# Homo sapiens Fibronectin type III and SPRY domain-containing protein 1 (FSD1)

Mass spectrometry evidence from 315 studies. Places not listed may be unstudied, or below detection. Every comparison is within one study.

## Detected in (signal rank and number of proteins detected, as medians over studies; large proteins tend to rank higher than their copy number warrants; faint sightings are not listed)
- iPSC-derived dopaminergic neurons: #1300 of 8800 (1 study)
- prefrontal cortex: #1300 of 8500 (1 study)
- hippocampal graft (Homo sapiens with Mus musculus): #1200 of 7600 (1 study)
- induced neurons: #1100 of 5900 (5 studies, 740 to 1500)
- iPSC-derived midbrain dopaminergic neurons: #1200 of 6800 (2 studies, 780 to 1700)
- iPSC-derived neurons: #1300 of 6800 (6 studies, 920 to 3100)
- CA1 region of hippocampus: #1200 of 5300 (1 study)
- hippocampus: #1100 of 4200 (3 studies, 1000 to 2100)
- cortical organoids: #1200 of 4900 (4 studies, 950 to 1400)
- iPSC-derived cortical neurons: #1300 of 5500 (2 studies, 350 to 2200)
- cerebral cortex: #1300 of 5500 (5 studies, 850 to 1700)
- temporal cortex: #1200 of 4800 (2 studies, 860 to 1600)
- perirhinal cortex: #1300 of 4900 (1 study)
- premotor cortex: #1100 of 3700 (1 study)
- iPSC-derived neuronal cells: #1600 of 7600 (1 study)
- NBL-S cells: #1200 of 3900 (1 study)
- entorhinal cortex: #1300 of 4800 (1 study)
- COR-L24 cells: #1800 of 8500 (1 study)
- substantia nigra: #1400 of 5000 (2 studies, 950 to 1800)
- double-positive cells: #1600 of 5800 (1 study)
- Hs 578T cells: #1600 of 5500 (1 study)
- pluripotent stem cell-derived neurons: #1400 of 4100 (1 study)
- SH-SY5Y cells: #1800 of 7100 (15 studies, middle half 1400 to 2500)
- BE(2)-C cells: #1600 of 5400 (2 studies, 1500 to 1700)
- SK-N-BE(2) cells (Homo sapiens with Human alphaherpesvirus 3): #1700 of 5600 (1 study)
- iPSC-derived neural cells: #2000 of 8300 (1 study)
- sensorimotor cortex: #1300 of 3200 (1 study)
- brainstem: #1400 of 4000 (1 study)
- telencephalic organoids: #1800 of 5900 (1 study)
- middle temporal gyrus: #1300 of 3200 (1 study)
- white matter: #1400 of 3600 (3 studies, 1400 to 1700)
- SK-N-BE(2) cells: #1900 of 6600 (2 studies, 1500 to 2300)
- neurons: #1800 of 5800 (1 study)
- cerebral organoids: #1800 of 5700 (8 studies, middle half 1500 to 2200)
- PeTa cells: #1500 of 3700 (1 study)
- midbrain organoids: #1700 of 4400 (2 studies, 1500 to 1800)
- WaGa cells (Homo sapiens with Merkel cell polyomavirus): #1600 of 4200 (1 study)
- SK-MEL-147 cells: #2300 of 8000 (1 study)
- Purkinje cells: #1500 of 3400 (1 study)
- endothelial colony forming cells: #2400 of 8300 (1 study)
- KCNR cells: #2400 of 8700 (1 study)
- amygdala: #1100 of 1700 (1 study)
- NCI-H23 cells: #2100 of 6100 (2 studies, 1700 to 2500)
- frontal cortex: #1700 of 3900 (4 studies, 1300 to 2100)
- trophoblast stem cells: #2000 of 5200 (2 studies, 1900 to 2100)
- germinal vesicle oocytes: #2200 of 6000 (1 study)
- Merkel cell carcinoma xenograft tumor (Homo sapiens with Mus musculus): #2900 of 11000 (1 study)
- MAST109 cells: #2700 of 8700 (1 study)
- BT-549 cells: #2400 of 7000 (3 studies, 2100 to 3300)
- NB1 cells: #2600 of 8300 (2 studies, 2400 to 2900)
- dorsolateral prefrontal cortex: #1600 of 2800 (1 study)
- brain organoids (Homo sapiens with Oropouche virus): #2100 of 5200 (1 study)
- 2-cell embryo: #2300 of 6100 (1 study)
- parietal cortex: #1800 of 3700 (1 study)
- temporal lobe: #1900 of 3800 (1 study)
- olfactory bulb: #1700 of 3000 (2 studies, 1500 to 1900)
- SK-N-BE(2)-C cells: #2200 of 4700 (1 study)
- occipital cortex: #2000 of 3800 (1 study)
- testis: #2400 of 5700 (1 study)
- HFFF2 cells (Homo sapiens with Human betaherpesvirus 5): #2600 of 6800 (1 study)
- brain: #2200 of 4500 (4 studies, 800 to 2700)
- SK-N-SH cells (Homo sapiens with Severe acute respiratory syndrome coronavirus 2): #2200 of 4600 (1 study)
- embryoid bodies: #2800 of 7200 (1 study)
- OVCAR-8 cells: #2600 of 6300 (2 studies, 2100 to 3200)
- HEK293 Flp-In cells: #3100 of 8400 (1 study)
- frontal lobe: #1900 of 3000 (1 study)
- GSC456 glioblastoma stem cells: #2900 of 7000 (1 study)
- differentiated neural progenitor cells: #2700 of 5900 (1 study)
- stem cell-derived cerebral organoids: #2600 of 5600 (1 study)
- QBI-293 cells: #2900 of 7000 (1 study)
- cerebellum: #2200 of 3700 (5 studies, 1800 to 2600)
- neural stem cell spheroids: #1900 of 2600 (1 study)
- induced pluripotent stem cells: #3200 of 7800 (12 studies, middle half 2800 to 3800)
- neural stem cells: #3300 of 8400 (2 studies, 3200 to 3400)
- IMR-32 cells: #2100 of 3200 (1 study)
- iPSC-derived astrocytes (Homo sapiens with JC polyomavirus): #3200 of 7600 (1 study)
- placenta barrier model: #3200 of 7200 (1 study)
- Mast97 cells: #3500 of 8700 (1 study)
- MKL-1 cells (Homo sapiens with Merkel cell polyomavirus): #2400 of 3900 (1 study)
- medulloblastoma: #3300 of 7700 (2 studies, 2100 to 4500)
- IMR-90 cells: #3300 of 7500 (1 study)
- embryonic stem cells: #3400 of 8100 (4 studies, 2800 to 4400)
- Flp-In 293 cells: #3400 of 7700 (1 study)
- H9 embryonic stem cells: #2600 of 4600 (1 study)
- HEK293 cells: #3300 of 7100 (26 studies, middle half 2400 to 3900)
- A375 cells: #3000 of 5900 (10 studies, middle half 2900 to 3800)
- CHME3 cells: #2400 of 3800 (1 study)
- NLF cells: #2400 of 3600 (1 study)
- TIG-3 cells: #3300 of 6700 (1 study)
- MIA PaCa-2 cells: #3100 of 6100 (5 studies, 2600 to 5900)
- U2OS cells: #3300 of 6700 (10 studies, middle half 2900 to 3900)
- hESC-derived organoids: #3400 of 7200 (1 study)
- iPSC-derived cardiomyocyte differentiation culture: #2700 of 4400 (1 study)
- iPS cells: #3400 of 7100 (2 studies, 2400 to 4400)
- ARPE-19 cells: #3700 of 8300 (1 study)
- HFFF-TERT fibroblasts (Homo sapiens with Human betaherpesvirus 5): #3600 of 7800 (1 study)
- HFFF-TERT fibroblasts (Homo sapiens with human cytomegalovirus): #3500 of 7300 (1 study)
- CaOV3 cells: #2900 of 5000 (1 study)
- H1299 cells: #3600 of 7500 (2 studies, 2600 to 4600)
- HEK293T cells: #3600 of 7200 (19 studies, middle half 3000 to 4400)
- dentate gyrus: #2900 of 4900 (1 study)
- OVSAHO cells: #3000 of 5000 (1 study)
- Jurkat cells: #3600 of 7100 (10 studies, middle half 3100 to 4200)
- MD55A3 cells: #3700 of 7700 (1 study)
- DAOY cells: #3600 of 7000 (1 study)
- 293T cells (Homo sapiens with Severe acute respiratory syndrome coronavirus 2): #3700 of 7600 (1 study)
- UM-UC-3 cells: #3100 of 5200 (1 study)
- fibroblasts (Homo sapiens with human cytomegalovirus): #3500 of 6600 (1 study)
- high-grade glioma: #2900 of 4600 (1 study)
- 293T cells: #3800 of 7600 (1 study)
- neural progenitor cells: #3700 of 7300 (3 studies, 1900 to 4200)
- NCI-H2030 cells: #3900 of 7900 (1 study)
- HEK293T cells (Homo sapiens with Severe acute respiratory syndrome coronavirus 2): #3100 of 5200 (1 study)
- iPSC-derived cardiomyocytes: #4000 of 8600 (2 studies, 2100 to 6000)
- EA.hy926 cells: #3900 of 7900 (2 studies, 3800 to 4000)
- HAP1 cells: #3800 of 7400 (6 studies, 2800 to 4800)
- SK-MEL-2 cells: #4000 of 8000 (1 study)
- Flp-In T-REx 293 cells: #4200 of 8300 (1 study)
- HMC3 cells: #4100 of 8200 (1 study)
- LGG275 astrocytoma cells: #3400 of 5300 (1 study)
- JeKo-1 cells: #3400 of 5500 (1 study)
- mesangial cells: #3800 of 6800 (1 study)
- NCI-H929 cells: #4300 of 8500 (1 study)
- astrocytes (Homo sapiens with Severe acute respiratory syndrome coronavirus 2): #3500 of 5600 (1 study)
- 143B cells: #3200 of 4500 (1 study)
- A2780 cells: #4000 of 7300 (1 study)
- LPS141 cells: #4300 of 8200 (1 study)
- Huh7 cells: #4100 of 7400 (2 studies, 3100 to 5000)
- giant cell tumor of bone cells: #4000 of 7000 (1 study)
- HFFF2 cells: #3900 of 6700 (1 study)
- iPSC-derived astrocytes: #4100 of 6900 (2 studies)
- astrocytes (Homo sapiens with Human immunodeficiency virus 1 with Severe acute respiratory syndrome coronavirus 2): #3600 of 5600 (1 study)
- astrocytes: #3700 of 5600 (1 study)
- A375R cells: #3700 of 5600 (1 study)
- HUVEC: #4700 of 8900 (2 studies, 4300 to 5100)
- aortic endothelial cells: #4700 of 8600 (1 study)
- KYSE-270 cells: #4600 of 8300 (1 study)
- brain endothelial cells: #4700 of 8500 (1 study)
- medulloblastoma tumor: #4600 of 8300 (1 study)
- iPSC-derived midbrain progenitor cells: #4100 of 6700 (1 study)
- fibroblasts (Homo sapiens with Murine respirovirus): #4300 of 7300 (1 study)
- glioblastoma cells: #4200 of 6800 (4 studies, 2500 to 6800)
- MCF-7 cells: #4500 of 7800 (8 studies, middle half 3800 to 4900)
- foreskin fibroblasts: #4300 of 7200 (1 study)
- DKFZ-BT40 cells: #3800 of 5600 (1 study)
- fibroblasts: #4400 of 7300 (1 study)
- SK-MEL-28 cells: #5400 of 11000 (1 study)
- HCT116 cells: #4300 of 7100 (8 studies, middle half 4200 to 4700)
- hTERT RPE-1 cells: #4600 of 7800 (2 studies, 4300 to 4900)
- SKOV3-IP1 cells: #4200 of 6300 (1 study)
- melanoma cells: #4500 of 7400 (1 study)
- lung endothelial cells: #4900 of 8500 (1 study)
- GAMG cells: #4400 of 6600 (1 study)
- lymphoma cell lines: #5100 of 9100 (1 study)
- kidney endothelial cells: #5000 of 8500 (1 study)
- blood outgrowth endothelial cells: #5000 of 8300 (1 study)
- MDA-MB-231 cells: #4700 of 7000 (1 study)
- PC-3 cells: #5100 of 8300 (2 studies, 5000 to 5200)
- HT-1080 cells: #5200 of 8500 (2 studies, 4900 to 5500)
- cancer cell lines: #4900 of 7300 (1 study)
- cultured cancer cells: #5200 of 8300 (1 study)
- SW480 cells: #5300 of 8500 (3 studies, 3400 to 5800)
- T47D cells: #4800 of 6900 (1 study)
- cardiac endothelial cells: #5300 of 8400 (1 study)
- Huh7 cells (Homo sapiens with Severe acute respiratory syndrome coronavirus 2): #5000 of 7600 (1 study)
- T-REx-293 cells: #5500 of 8900 (1 study)
- liver endothelial cells: #5400 of 8400 (1 study)
- T-ALL cells: #5100 of 7500 (1 study)
- D283 Med cells: #5800 of 9600 (1 study)
- lentoid bodies: #5700 of 8700 (1 study)
- kidney tubular epithelial cells: #5800 of 9200 (1 study)
- NALM-6 cells: #5500 of 8100 (1 study)
- JJN-3 cells: #5700 of 8400 (1 study)
- MDA-MB-468 cells: #6400 of 11000 (1 study)
- PSN1 cells: #6200 of 8900 (1 study)
- LS180 cells: #7000 of 11000 (1 study)
- 1321N1 cells: #7100 of 11000 (1 study)

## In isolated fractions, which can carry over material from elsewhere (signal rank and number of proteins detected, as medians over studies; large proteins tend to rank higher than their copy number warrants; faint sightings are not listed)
- iPSC-derived motor neurons, synaptosomes: #550 of 3300 (1 study)
- iPSC-derived cortical neurons, insoluble fraction: #730 of 3200 (1 study)
- brain white matter, myelin: #1100 of 4600 (1 study)
- cerebral cortex, synaptoneurosomes: #1200 of 5400 (1 study)
- NBL-S cells, plasma membrane: #1200 of 4800 (1 study)
- angular gyrus, sarkosyl-insoluble fraction: #1600 of 7500 (1 study)

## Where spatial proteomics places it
- nucleus: U2OS cells, Flp-In 293 cells, HEK293 cells, CFBE41o- cells

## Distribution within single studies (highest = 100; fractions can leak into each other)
- BT-549 cells 100, HCC1569 cells 77, LCC2 cells 70, MCF7 cells 55, down to HCC1187 cells 26
- MDA-MB-157 cells 100, HCC1143 cells 77, SUM149PT cells 62, HCC38 cells 58, down to T47D cells 24
- BT-549 cells 100, SUM185PE cells 37, HCC1599 cells 26, HCC1937 cells 14, down to MDA-MB-231 cells 11
- embryoid bodies 100, induced pluripotent stem cells 77, foreskin fibroblasts 50
- induced pluripotent stem cells 100, HT-29 cells 8, RKO cells 6
- RPMI-8402 cells 100, Jurkat cells 97, P12-ICHIKAWA cells 89, MOLT-3 cells 85, down to COG-LL-394h cells 12
- COR-L24 cells 100, KYSE-270 cells 15
- SK-N-AS cells 100, HEK293T cells 86, Jurkat cells 56, CAL-33 cells 15
- SK-MEL-147 cells 100, NCI-H2030 cells 39, SK-MEL-2 cells 36, Jurkat cells 34, down to MCF7 cells 31
- MIA PaCa-2 cells 100, PANC-1 cells 4
- HEK293 cells 100, Jurkat cells 50, U2OS cells 46, MCF7 cells 8, down to LNCaP cells 1
- NCI-H23 cells culture medium 100
- CaOV3 cells 100, OVSAHO cells 58, NIH:OVCAR-3 cells 39, ES-2 cells 38, down to KURAMOCHI cells 18
- fractions of neural stem cells: nucleus 100, whole 42, cytosol 38

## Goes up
- biliary atresia vs healthy controls [blood plasma of infants]: 1.9-fold (n=9)
- BT-549 triple-negative breast cancer cells vs non-tumorigenic MCF-10A cells [human BT-549 breast cancer cells vs human MCF-10A breast epithelial cells]: 5-fold (n=9)
- day 43 vs day 0 of differentiation [human cerebral organoids derived from stem cells]: 1.4-fold (n=4)
- day 70 vs day 0 of differentiation [human cerebral organoids derived from stem cells]: 1.9-fold (n=4)
- day 120 vs day 0 of differentiation [human cerebral organoids derived from stem cells]: 1.9-fold (n=4)
- cortical organoids (IDMA medium) vs undifferentiated iPSCs [10-week cortical organoids differentiated from human induced pluripotent stem cells vs human induced pluripotent stem cells (UCLiOO017-A-1 line)]: 3.4-fold (n=3)
- cortical organoids (BrainPhys medium) vs undifferentiated iPSCs [10-week cortical organoids differentiated from human induced pluripotent stem cells vs human induced pluripotent stem cells (UCLiOO017-A-1 line)]: 2.6-fold (n=3)
- 14 days of differentiation (PBS) vs undifferentiated [human neural stem cells differentiated in culture for 14 days vs human neural stem cells in culture]: 2.1-fold (n=3)
- doxycycline-induced EWSR1-FLI1 knockdown vs untreated [human EW-1 Ewing sarcoma cells with doxycycline-inducible EWSR1-FLI1 shRNA]: 1.7-fold (n=3)
- doxycycline-induced EWSR1-ERG knockdown vs untreated [human EW-3 Ewing sarcoma cells with doxycycline-inducible EWSR1-ERG shRNA]: 1.7-fold (n=3)
- differentiated glioma cells vs glioma stem-like cells [conditioned medium of patient-derived human glioblastoma cell lines MGG4, MGG6 and MGG8]: quantified only in differentiated cells (n=3)
- 5 µM FRB44 vs untreated [patient-derived GNS166 glioma stem cells cultured as adherent neural stem cell cultures]: 1.7-fold (n=4)
- hypoxia (1% O2, 1 week) vs normoxia (21% O2) [human HEK293 wild-type cells]: 2.2-fold (n=3)
- chronic heat stress 39 °C for 4 days vs 37 °C, Hsp90β knockout [human HEK293T cells]: 1.7-fold (n=3)
- Ngn2-induced neurons (18 days) vs hiPSCs [human hiPSC-derived Ngn2-induced neurons vs human hiPSCs]: 7.2-fold (n=2)
- day 10 vs day 0 of neuronal differentiation [H9 human embryonic stem cells differentiating into induced neurons by NGN2 induction]: 1.4-fold (n=2)
- day 12 vs day 0 of neuronal differentiation [H9 human embryonic stem cells differentiating into induced neurons by NGN2 induction]: 1.6-fold (n=2)
- 9 days of differentiation vs undifferentiated iPSCs [human iPSC-derived NGN2-induced glial-free excitatory neurons (igNeurons) differentiated from iPSCs]: 3.9-fold (n=3)
- day 15 vs day 9 of differentiation [human iPSC-derived NGN2-induced glial-free excitatory neurons (igNeurons) differentiated from iPSCs]: 1.6-fold (n=3)
- day 40 neurons vs undifferentiated iPSCs [human iPSC-derived NGN2-induced glial-free excitatory neurons (igNeurons) differentiated from iPSCs]: 8.3-fold (n=3)
- day 7 of neuronal induction vs undifferentiated iPSCs [human iPSC-derived cells carrying doxycycline-inducible NGN2, cultured feeder-free]: 5.5-fold (n=3)
- day 14 of neuronal induction vs undifferentiated iPSCs [human iPSC-derived cells carrying doxycycline-inducible NGN2, cultured feeder-free]: 7-fold (n=3)
- iPSC 201B7 vs parental dermal fibroblasts [human induced pluripotent stem cells 201B7 vs human dermal fibroblasts HDF1388 in culture]: quantified only in iPSC (n=3)
- JC polyomavirus infection (day 14) vs mock infection [small extracellular vesicles from the supernatant of human iPSC-derived astrocytes]: 1.5-fold (n=4)
- JC polyomavirus infection (day 21) vs mock infection [small extracellular vesicles from the supernatant of human iPSC-derived astrocytes]: 1.6-fold (n=4)
- JC polyomavirus infection (day 28) vs mock infection [small extracellular vesicles from the supernatant of human iPSC-derived astrocytes]: 1.6-fold (n=4)
- TNFα and IL-1β stimulation (14 days) vs unstimulated [small extracellular vesicles from the supernatant of human iPSC-derived astrocytes]: 2.4-fold (n=5)
- passage 0 vs day 17 of differentiation [human induced pluripotent stem cells differentiated into keratinocytes in culture]: 1.8-fold (n=5)
- day 7 of neuronal differentiation vs undifferentiated iPSCs [human KOLF2.1J iPSCs differentiated into neurons in culture]: 2.3-fold (n=5)
- day 10 of neuronal differentiation vs undifferentiated iPSCs [human KOLF2.1J iPSCs differentiated into neurons in culture]: 3.9-fold (n=5)
- day 14 of neuronal differentiation vs undifferentiated iPSCs [human KOLF2.1J iPSCs differentiated into neurons in culture]: 5.4-fold (n=5)
- day 21 of neuronal differentiation vs undifferentiated iPSCs [human KOLF2.1J iPSCs differentiated into neurons in culture]: 6.1-fold (n=5)
- day 28 of neuronal differentiation vs undifferentiated iPSCs [human KOLF2.1J iPSCs differentiated into neurons in culture]: 7.3-fold (n=5)
- day 3 vs day 0 of doxycycline-induced NGN3 differentiation [human NGN3-inducible iPSC-derived neurons (NGN3m line) differentiated in culture]: 1.5-fold (n=3)
- day 5 vs day 0 of doxycycline-induced NGN3 differentiation [human NGN3-inducible iPSC-derived neurons (NGN3m line) differentiated in culture]: 2.1-fold (n=3)
- chronic BRAF-inhibitor resistant vs parental, both DMSO-treated [human K029A melanoma cells]: 4.1-fold (n=3)
- imatinib-resistant ImR vs parental K562, both drug-free [human K562 chronic myeloid leukemia cells and their imatinib-resistant derivative ImR]: 2.1-fold (n=4)
- day 15 of differentiation vs day 0, wild type [human LUHMES cells differentiated towards neurons in culture]: 6.2-fold (n=3)
- squamous cell carcinoma vs adenocarcinoma [early-stage non-small cell lung cancer tumours]: 1.3-fold (n=32)
- large cell neuroendocrine carcinoma vs adenocarcinoma [early-stage non-small cell lung cancer tumours]: 2.7-fold (n=10)
- tamoxifen-resistant (TAMR) vs parental, both serum-starved and unstimulated [human MCF7 breast cancer cells]: 1.9-fold (n=3)
- tamoxifen-resistant (TAMR) cells with 4-hydroxytamoxifen vs parental cells in normal medium [human MCF7 breast cancer cells]: 1.6-fold (n=3)
- EZH2 inhibitor vs DMSO [human OCI-Ly18 diffuse large B cell lymphoma cells]: 1.7-fold (n=4)
- DOT1L inhibitor plus EZH2 inhibitor vs DMSO [human OCI-Ly18 diffuse large B cell lymphoma cells]: 2.1-fold (n=4)
- doxycycline-induced EWSR1-FLI1 knockdown vs untreated [human POE Ewing sarcoma cells with doxycycline-inducible EWSR1-FLI1 shRNA]: 1.7-fold (n=3)
- retinoic acid (7 days) vs vehicle [human SH-SY5Y neuroblastoma cells]: 1.5-fold (n=3)
- temozolomide for 3 days vs untreated [human U251 glioblastoma cells under continuous temozolomide treatment]: 1.6-fold (n=5)

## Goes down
- CR-1-31-B (10 nM, 36 h) vs DMSO [human A375 melanoma cells]: 1.6-fold (n=4)
- Alzheimer's disease (Braak 4-6) vs non-demented controls (Braak 0-3) [frontal cortex tissue homogenates from human donors]: 1.5-fold (n=30)
- cerebral amyloid angiopathy vs non-demented controls (Braak 0-3) [frontal cortex tissue homogenates from human donors]: 2.1-fold (n=5)
- PHD2 and GSTP1 double knockout vs control [human HT29 colorectal cancer cells]: 1.8-fold (n=3)
- Inflachromene (5 days) vs untreated [proliferative early-passage human IMR90 lung fibroblasts]: 1.9-fold (n=3)
- pro-fibrotic conditions (no bFGF, higher seeding density) vs control (bFGF) [decellularized extracellular matrix deposited by iPSC-derived cardiac fibroblasts]: 2.7-fold (n=3)
- day 60 vs day 5 of maturation, wild type [human iPSC-derived cardiomyocytes]: 24-fold (n=3)
- day 60 vs day 5 of maturation, cTnC D65A mutant [human iPSC-derived cardiomyocytes]: 2.7-fold (n=3)
- day 17 of differentiation vs day 0 [human induced pluripotent stem cells differentiated into keratinocytes in culture]: 7.8-fold (n=5)
- day 7 of differentiation vs day 0 iPSCs [human Ff-I01 iPSCs differentiated into hepatocyte-like cells in 2D culture]: 3.3-fold (n=3)
- day 9 of differentiation vs day 0 iPSCs [human Ff-I01 iPSCs differentiated into hepatocyte-like cells in 2D culture]: 5.6-fold (n=3)
- day 11 of differentiation vs day 0 iPSCs [human Ff-I01 iPSCs differentiated into hepatocyte-like cells in 2D culture]: 6.6-fold (n=3)
- day 13 of differentiation vs day 0 iPSCs [human Ff-I01 iPSCs differentiated into hepatocyte-like cells in 2D culture]: 9.3-fold (n=3); this study has 2 more such comparisons
- erdafitinib-resistant vs parental [human JMSU1 bladder cancer cells]: 1.6-fold (n=3)
- co-culture with neural progenitor cells vs spheroids alone [human MCF-7 breast cancer cells FACS-sorted from 3D spheroids]: 1.5-fold (n=4)
- day 59 duct-like organoids vs day 13 pancreatic progenitors [pancreatic cells differentiated in vitro from human embryonic stem cell line HUES8]: 2.4-fold (n=3)
- palbociclib alone (enlarged) vs palbociclib plus Torin1 for 6 days [human RPE1 cells arrested in G1 with palbociclib]: 1.6-fold (n=3)
- FT671 vs DMSO, undifferentiated [human SH-SY5Y neuroblastoma cells]: 1.5-fold (n=3)
- SW620 vs SW480 cells [human SW620 colorectal adenocarcinoma cells vs human SW480 colorectal adenocarcinoma cells]: 1.4-fold (n=3)
- 2% DMSO vs N2B27 medium without DMSO [human naive pluripotent stem cells differentiated in 2D culture toward trophectoderm]: 1.7-fold
- TA shRNA knockdown vs no knockdown, both with doxycycline for 9 days [human WaGa Merkel cell carcinoma cells]: 1.6-fold (n=3)

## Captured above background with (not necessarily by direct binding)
- IQGAP3 promoter region 1 DNA pull-down vs control pull-down [biotinylated DNA pull-downs from nuclear extracts of human glioblastoma stem cells]: quantified only in promoter region 1 (n=2)
- IQGAP3 promoter region 2 DNA pull-down vs control pull-down [biotinylated DNA pull-downs from nuclear extracts of human glioblastoma stem cells]: quantified only in promoter region 2 (n=2)
- eGFP-FAN1 pull-down vs parental cells without GFP-FAN1 [GFP-Trap pull-downs from nuclear-enriched extracts of human HEK293 Flp-In T-REx cells]: 4.1-fold (n=4)
- BirA-TRIM2 wild type vs BirA alone, both with proteasome inhibitor [streptavidin pull-downs of biotinylated AviTag-ubiquitin from human HEK293T cells co-expressing HA-BirA fusions]: 2.1-fold (n=4)

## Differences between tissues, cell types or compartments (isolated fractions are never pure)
- isolated cerebral vessels vs bulk cortical tissue [cortical brain tissue of healthy adult humans]: 7.8-fold lower (n=4)
- fibroblasts vs iPSCs [Homo sapiens]: 1.5-fold lower (n=3)
- foreskin fibroblasts vs H9 embryonic stem cells [Homo sapiens]: 1.5-fold lower (n=3)
- nuclear fraction vs cytoplasmic fraction [Homo sapiens HEK293F cells]: 2.3-fold lower (n=4)
- HT-29 cells vs iPSCs [Homo sapiens]: 13-fold lower (n=3)
- neurites vs somata, wild-type ZNF804A [Homo sapiens iPSC-derived cortical neurons]: 3.4-fold higher (n=5)
- KURAMOCHI vs CAOV3 cells [Homo sapiens]: 5.7-fold lower (n=6)
- nucleus vs whole cell input [human neural stem cells]: 2.3-fold higher (n=4)
- nucleus vs cytosol [human neural stem cells]: 2.6-fold higher (n=4)
- RKO cells vs iPSCs [Homo sapiens]: 17-fold lower (n=3)

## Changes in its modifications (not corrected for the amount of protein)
- S313 phosphorylation (Q9BTV5): 30 min anti-IgM stimulation vs unstimulated, both with DMSO solvent [human BL-2 Burkitt lymphoma cells]: 1.3-fold lower (n=2)
- S313 phosphorylation (Q9BTV5): 10% serum (10 min) vs untreated [human cardiac myocytes (HCM) in culture]: 3.8-fold lower (n=4)
- S313 phosphorylation (Q9BTV5): okadaic acid vs untreated [human retinal pigment epithelial cells]: 2.6-fold higher (n=3)
- S317 phosphorylation (Q9BTV5): 10% serum (10 min) vs untreated [human cardiac myocytes (HCM) in culture]: 2.5-fold lower (n=4)
- S486 phosphorylation (Q9BTV5): 10% serum (10 min) vs untreated [human MIA PaCa-2 cells]: 2.8-fold higher (n=4)
- S486 phosphorylation (Q9BTV5): DYRK1B-SFB overexpression (doxycycline, 36 h) vs DYRK1B control line [human RPE1 epithelial cells]: 1.6-fold higher (n=2)
- S494 phosphorylation (Q9BTV5): 8 days vs 0 min of differentiation [human pluripotent stem cells differentiating into cerebral organoids]: 1.4-fold lower (n=4)
- T311 phosphorylation (Q9BTV5): vvDD-IL2 vaccinia virus infection vs mock [human PANC-1 pancreatic carcinoma cells]: 1.5-fold lower (n=4)
- T311 and/or S317 phosphorylation (Q9BTV5): doxycycline-induced KRAS G12D vs vehicle [human iPSC-derived alveolar epithelial type 2 cells carrying doxycycline-inducible KRAS G12D]: 1.3-fold lower (n=4)
- T311 and/or S317 phosphorylation (Q9BTV5): okadaic acid vs untreated [human retinal pigment epithelial cells]: 1.4-fold higher (n=3)
- T322 and/or S324 phosphorylation (Q9BTV5): 14H SGK inhibitor vs DMSO, both with IGF1 [human HEK293 cells]: 2.5-fold lower (n=3)